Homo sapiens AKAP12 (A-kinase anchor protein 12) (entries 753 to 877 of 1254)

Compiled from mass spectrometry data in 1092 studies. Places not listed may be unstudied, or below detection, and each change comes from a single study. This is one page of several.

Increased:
- pitavastatin (24 h) vs DMSO, in BRAF-inhibitor resistant cells [human K029A melanoma cells]: 1.4× (n=3)
- chronic BRAF-inhibitor resistant vs parental, both DMSO-treated [human K029A melanoma cells]: 4.3× (n=3)
- PMA vs untreated, in SNORD98-inactivated cells [human K562 cells with SNORD98 gene inactivated]: quantified only in SNORD98 KO PMA (n=4)
- CDS2 knockout vs control sgRNA [human K562 leukemia cells]: quantified only in K562 sgCDS2 (n=4)
- day 34 vs day 22 of differentiation [kidney organoids differentiated from human induced pluripotent stem cells]: 2.4× (n=3)
- 10 nM R1881 vs ethanol vehicle [human LNCaP cells grown in charcoal-stripped serum medium]: 2.4× (n=3)
- day 15 of differentiation vs day 0, wild type [human LUHMES cells differentiated towards neurons in culture]: 2.4× (n=3)
- TGF-β1 (10 days) vs untreated [human MCF10A cells]: 2.5× (n=2)
- long-term estrogen-deprived (LTED) vs parental, both serum-starved and unstimulated [human MCF7 breast cancer cells]: 2.6× (n=3)
- long-term estrogen-deprived (LTED) cells in their own estrogen-free medium vs parental cells in normal medium [human MCF7 breast cancer cells]: 4.2× (n=3)
- NEDD4 siRNA knockdown vs control siRNA [human MDA-MB-231 breast cancer cells]: 1.6× (n=3)
- wild-type FLI1 overexpression vs empty vector [human MEG-01 megakaryoblastic cells]: 1.7× (n=4)
- neural progenitor cells vs pluripotent stem cells [neural progenitor cells differentiated from human induced pluripotent stem cells vs human induced pluripotent stem cells]: 1.9× (n=6)
- HPV8 E7 expression vs empty vector [human N/TERT keratinocytes grown on fibronectin-coated dishes for 96 h]: 1.7× (n=6)
- BCL2 inhibitor (72 h) vs DMSO [human high-grade serous ovarian cancer cells]: 1.7× (n=3)
- MEK inhibitor (72 h) vs DMSO [human high-grade serous ovarian cancer cells]: 1.7× (n=3)
- acinar cell carcinoma vs normal [formalin-fixed paraffin-embedded pancreas tissue from people]: 2.8× (n=9)
- pancreatic ductal adenocarcinoma vs normal [formalin-fixed paraffin-embedded pancreas tissue from people]: 5.1× (n=9)
- 500 nM brequinar (7 days) vs DMSO [human PaTu-8902 pancreatic cancer cells]: 2.7× (n=3)
- 5 uM brequinar (7 days) vs DMSO [human PaTu-8902 pancreatic cancer cells]: 4.2× (n=3)
- PC3 prostate cancer cells vs benign RWPE-1 cells, both in MEM [human PC3 prostate cancer cells vs human RWPE-1 benign prostate epithelial cells]: 5× (n=3)
- METTL1 knockout vs control [human prostate cancer cell line clones edited with CRISPR-Cas9]: 3.8× (n=8)
- castration-resistant VCaP-CR vs hormone-naive VCaP tumours [orthotopic tumours from human VCaP prostate cancer cells grown in the prostate of male nude mice]: 23× (n=3)
- doxycycline-induced EWSR1-FLI1 knockdown vs untreated [human RD-ES Ewing sarcoma cells with doxycycline-inducible EWSR1-FLI1 shRNA]: 1.6× (n=3)
- day 8 vs day 0 of neuronal induction, 2D culture [human ReNcell neural stem cells differentiated into neurons]: 1.4× (n=2)
- 12 h after enzymatic dissociation vs undissociated monolayer [human induced pluripotent stem cell-derived retinal pigment epithelium monolayers]: 2.4× (n=3)
- 48 h after enzymatic dissociation vs undissociated monolayer [human induced pluripotent stem cell-derived retinal pigment epithelium monolayers]: 2.1× (n=3)
- differentiated vs undifferentiated, wild type [human SH-SY5Y neuroblastoma cells]: 2.7× (n=3)
- heterozygous USP7 knockout vs wild type, undifferentiated [human SH-SY5Y neuroblastoma cells]: 1.6× (n=3)
- FT671 vs DMSO, undifferentiated [human SH-SY5Y neuroblastoma cells]: 3.3× (n=3)
- differentiation for 10 days vs undifferentiated, wild type [human SH-SY5Y neuroblastoma cells]: 3.4× (n=3)
- 500 nM decitabine vs untreated [human SKOV3-IP1 ovarian cancer cells]: 2.3× (n=3)
- MZ1-resistant vs parental [human SUM159 breast cancer cells]: quantified only in MZ1-resistant (n=4)
- BAP1 overexpression vs control, after syncytiotrophoblast differentiation [syncytiotrophoblasts differentiated in culture from human trophoblast stem cells]: 2× (n=3)
- day 90 vs day 60 [intact dorsal forebrain-enriched telencephalic organoids grown from human H9 embryonic stem cells]: 1.3× (n=3)
- temozolomide for 10 days vs untreated [human U251 glioblastoma cells under continuous temozolomide treatment]: 1.6× (n=5)
- TBXT-inhibiting DARPin D4 vs control DARPin E3_5, both with IGFBP3 knockout [human UM-Chor1 chordoma cells expressing Cas9]: 2.1× (n=3)
- 100 mM ethanol for 48 h vs untreated [human VL-17A cells (HepG2 derivative overexpressing alcohol dehydrogenase and CYP2E1)]: 3.1× (n=5)
- etoposide-resistant WERI-ETOR vs parental WERI-RB1 [human WERI-RB1 retinoblastoma cells]: 1.5× (n=5)

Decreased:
- long-term zinc treatment vs untreated [human 22Rv1 prostate cancer cells]: 5.9× (n=3)
- A922500 (DGAT1 inhibitor, 72 h) vs untreated [human A375 melanoma cells]: 1.5× (n=3)
- vemurafenib (24 h) vs untreated [human A375 melanoma cells]: 1.9× (n=3)
- riboflavin-deficient vs 1 µM riboflavin medium, 144 h [human A375 melanoma cells]: 2.4× (n=5)
- actinomycin D + nutlin-3a vs untreated [human A549 lung carcinoma cells (lysate)]: 4.6× (n=3)
- bleomycin (60 ug/mL, 72 h) vs DMSO control [human A549 lung adenocarcinoma cells]: 2.2× (n=5)
- cisplatin vs dimethylformamide vehicle [human A549 lung carcinoma cells]: 1.6× (n=5)
- adrenocortical tumour vs normal adrenal tissue [adrenal gland tissue from children]: 3.9× (n=32)
- ulcerative colitis affected area vs control [ascending colon biopsies from pediatric patients]: 2.5× (n=30)
- HIV-1 and SARS-CoV-2 co-infection vs mock [primary human brain astrocytes cultured from healthy cortical tissue]: 1.6× (n=3)
- COVID-19 patients vs healthy controls [high-abundance-protein-depleted serum from adult humans]: 1.5× (n=7)
- adipogenic differentiation (14 days) vs undifferentiated [human bone marrow-derived mesenchymal stromal cells expanded in culture]: 4.8× (n=5)
- triple-negative breast tumor vs matched adjacent non-tumor tissue [surgically resected breast tissue from patients with triple-negative breast cancer]: 3.8× (n=9)
- day 25 vs day 0 of differentiation [human cerebral organoids derived from stem cells]: 1.6× (n=4)
- doxycycline-induced EWSR1-FLI1 knockdown vs untreated [human CHLA-10 Ewing sarcoma cells with doxycycline-inducible EWSR1-FLI1 shRNA]: 2.5× (n=3)
- colorectal cancer tumor vs adjacent normal tissue [colon tissue from colorectal cancer patients]: 3.4× (n=45)
- PCM554 vs control [human colon cancer epithelial cells in culture]: 1.6× (n=3)
- L37AY40A mutant anastellin (30 µM, 24 h) vs untreated [conditioned basal media from primary human coronary artery smooth muscle cells]: 2.8× (n=3)
- cortical organoids (IDMA medium) vs undifferentiated iPSCs [10-week cortical organoids differentiated from human induced pluripotent stem cells vs human induced pluripotent stem cells (UCLiOO017-A-1 line)]: 3.7× (n=3)
- cortical organoids (BrainPhys medium) vs undifferentiated iPSCs [10-week cortical organoids differentiated from human induced pluripotent stem cells vs human induced pluripotent stem cells (UCLiOO017-A-1 line)]: 14× (n=3)
- Plasmax vs DMEM culture medium [human CRL-1620 brain cancer cells]: 1.6× (n=3)
- Plasmax vs EMEM culture medium [human CRL-1620 brain cancer cells]: 2.1× (n=3)
- covalent PIN1 inhibitor CL41 vs DMSO [cultured human cells]: 1.6× (n=2)
- covalent PIN1 inhibitor CL71 vs DMSO [cultured human cells]: 1.3× (n=2)
- FBL knockdown vs scrambled control, 48 h [cultured human cells]: 2.3× (n=3)
- FBL knockdown vs scrambled control, 96 h [cultured human cells]: 2× (n=3)
- 30 days of differentiation vs undifferentiated stem cells [human neocortex-derived neuroepithelial stem cell cultures]: 10× (n=3)
- 60 days of differentiation vs undifferentiated stem cells [human neocortex-derived neuroepithelial stem cell cultures]: 32× (n=3)
- 90 days of differentiation vs undifferentiated stem cells [human neocortex-derived neuroepithelial stem cell cultures]: 9.7× (n=3)
- 120 days of differentiation vs undifferentiated stem cells [human neocortex-derived neuroepithelial stem cell cultures]: 5× (n=2)
- SMARCA4 knockdown vs control [human HDMB03 Group 3 medulloblastoma cells]: 1.7× (n=4)
- chronic heat stress 39 °C for 1 day vs 37 °C, wild type [human HEK293T cells]: 1.6× (n=3)
- day 20 of HC3X differentiation vs day 0 undifferentiated [human induced pluripotent stem cells undergoing hepatogenic differentiation]: 6.4× (n=4)
- HNF4A DNA-binding domain deletion vs wild type, at day 16 [immature hepatocytes (day 16 of differentiation) derived from human embryonic stem cells]: 1.6× (n=4)
- JMJD5 knockout vs wild type [human HepG2 cells]: 2.8× (n=3)
- HCMV infection (72 h) vs mock, in wild-type cells [human HFF-1 foreskin fibroblasts]: 1.9× (n=4)
- RSL3 vs vehicle (DMSO) [human HT-1080 fibrosarcoma cells]: 1.4× (n=3)
- 10 µM DUBTAC A1 (48 h) vs DMSO [human Huh7 cells]: 1.5× (n=3)
- PHLDA1 silencing vs control shRNA [human IMR-32 neuroblastoma cells stably transduced with shRNA lentivirus]: 1.6× (n=5)
- replicative senescent vs proliferative [NP-40-insoluble fraction of human IMR90 lung fibroblasts]: 2.3× (n=4)
- replicative senescent vs proliferative, both ATP-supplemented [NP-40-insoluble fraction of human IMR90 lung fibroblasts]: 2.7× (n=4)
- replicative senescent vs proliferative [NP-40-soluble fraction of human IMR90 lung fibroblasts]: 1.7× (n=4)
- replicative senescent vs proliferative, both ATP-supplemented [NP-40-soluble fraction of human IMR90 lung fibroblasts]: 2.1× (n=4)
- replicative senescent vs proliferative [total lysate of human IMR90 lung fibroblasts]: 1.9× (n=4)
- Inflachromene (5 days) vs untreated [proliferative early-passage human IMR90 lung fibroblasts]: 1.7× (n=3)
- replicative senescent vs proliferative cells [human IMR90 lung fibroblasts]: 1.7× (n=4)
- replicative senescence vs proliferative cells [human IMR90 lung fibroblasts]: 1.9× (n=4)
- replicative senescence vs proliferative [human IMR90 lung fibroblasts]: 2× (n=4)
- replicative senescence vs proliferative, both treated with 8 uM Bortezomib for 4 h [human IMR90 lung fibroblasts]: 1.8× (n=4)
- pro-fibrotic conditions (no bFGF, higher seeding density) vs control (bFGF) [decellularized extracellular matrix deposited by iPSC-derived cardiac fibroblasts]: 2.7× (n=3)
- HSV-1 (MOI 0.1, 5 days) vs mock infection [human iPSC-derived (KOLF2.1J) neurons differentiated for 21 days]: 2.1× (n=3)
- HSV-1 (MOI 1, 5 days) vs mock infection [human iPSC-derived (KOLF2.1J) neurons differentiated for 21 days]: 2.5× (n=3)
- day 4 of differentiation vs day 0 iPSCs [human Ff-I01 iPSCs differentiated into hepatocyte-like cells in 2D culture]: 3.9× (n=2)
- day 7 of differentiation vs day 0 iPSCs [human Ff-I01 iPSCs differentiated into hepatocyte-like cells in 2D culture]: 5.8× (n=3)
- day 9 of differentiation vs day 0 iPSCs [human Ff-I01 iPSCs differentiated into hepatocyte-like cells in 2D culture]: 4× (n=3)
- day 11 of differentiation vs day 0 iPSCs [human Ff-I01 iPSCs differentiated into hepatocyte-like cells in 2D culture]: 1.8× (n=3); this study has 3 more such comparisons
- pitavastatin plus GGPP vs pitavastatin alone, in BRAF-inhibitor resistant cells [human K029A melanoma cells]: 1.5× (n=3)
- differentiation day 1 (24 h) vs proliferating myoblasts (day -1) [immortalized human KM155C25 skeletal muscle satellite cells]: 1.3× (n=3)
- differentiation day 2 (48 h) vs proliferating myoblasts (day -1) [immortalized human KM155C25 skeletal muscle satellite cells]: 1.8× (n=3)
- differentiation day 3 (72 h) vs proliferating myoblasts (day -1) [immortalized human KM155C25 skeletal muscle satellite cells]: 2.2× (n=3)
- differentiation day 4 (96 h) vs proliferating myoblasts (day -1) [immortalized human KM155C25 skeletal muscle satellite cells]: 2.6× (n=3)
- hepatocellular carcinoma tumor vs adjacent non-tumor tissue [liver tissue from patients with hepatocellular carcinoma]: 4× (n=124)
- hepatocellular carcinoma tumor vs matched adjacent non-tumor tissue [liver tissue of hepatocellular carcinoma patients]: 2.5× (n=8)
- liver metastasis vs normal adjacent colon mucosa [liver tissue of patients with metastatic colorectal cancer vs colon tissue of patients with metastatic colorectal cancer]: 3.4× (n=4)
- hepatocellular carcinoma tumor vs adjacent non-tumorous liver [immune cell-depleted cell pellets (tumor, hepatocyte and stromal cells) from liver tissue of patients with hepatocellular carcinoma]: 3.1× (n=29)
- lung adenocarcinoma vs matched adjacent normal lung [surgically resected lung tissue from lung adenocarcinoma patients]: 1.9× (n=22)
- lung tumor vs normal tumor-adjacent tissue [lung tissue of non-small cell lung cancer patients]: 2.1× (n=25)
- IFNγ (250 U/ml, 48 h) vs untreated [human MD55A3 melanoma cells]: 2.1× (n=2)
- palbociclib (7 days) vs DMSO, serum-free medium for the last 24 h [human MDA-MB-231 breast cancer cells]: 1.4× (n=3)
- actinomycin D (18 h) vs untreated [human MDA-MB-231 breast cancer cells]: 1.6× (n=5)
- CAF-induced MDSC vs immature dendritic cells [monocyte-derived myeloid cells from healthy human blood donors]: 7.8× (n=3)
- differentiation medium vs proliferation medium [immortalized human skeletal muscle cells (7304.1 line) in differentiation medium vs immortalized human skeletal muscle cells (7304.1 line) in proliferation medium]: 1.9× (n=3)
- IGF1 supplementation vs none, day 3 of differentiation [primary human myotubes differentiated in culture from skeletal muscle myoblasts in serum-free medium]: 2.1× (n=4)
- IGF1 supplementation vs none, day 5 of differentiation [primary human myotubes differentiated in culture from skeletal muscle myoblasts in serum-free medium]: 1.8× (n=4)
- IGF1 supplementation vs none, day 7 of differentiation [primary human myotubes differentiated in culture from skeletal muscle myoblasts in serum-free medium]: 1.7× (n=4)
- IGF1 supplementation vs none, day 8 of differentiation [primary human myotubes differentiated in culture from skeletal muscle myoblasts in serum-free medium]: 1.7× (n=4); this study has 2 more such comparisons
- IFN-γ (48 h) vs no IFN-γ, both with negative control siRNA [human NCI-H1944 lung adenocarcinoma cells]: 1.3× (n=3)
- day 21 neural stem cells vs day 0 iPSCs [3D neural stem cell spheroids derived from human SBAD2 iPSCs by neural induction vs human SBAD2 induced pluripotent stem cells]: 2.4× (n=5)
- radioresistant OE33R vs parental radiosensitive OE33P [human OE33 oesophageal adenocarcinoma cells]: 2.4× (n=4)
- RMC-7977 (168 h) vs DMSO [human PANC-1 pancreatic cancer cells]: 2.9× (n=3)
- day 59 duct-like organoids vs day 13 pancreatic progenitors [pancreatic cells differentiated in vitro from human embryonic stem cell line HUES8]: 2× (n=3)
- 5 uM brequinar (24 h) vs DMSO [human PaTu-8902 pancreatic cancer cells]: 1.4× (n=3)
- long-term zinc treatment vs untreated [human PC-3 prostate cancer cells]: 1.6× (n=3)
- diclofenac (6 h) vs untreated [primary human hepatocytes in culture]: 2.1× (n=3)
- interleukin-6 plus diclofenac vs interleukin-6 alone (6 h) [primary human hepatocytes in culture]: 2.7× (n=3)
- STAU1 knockdown vs control [human RD embryonal rhabdomyosarcoma cells]: 5.6× (n=3)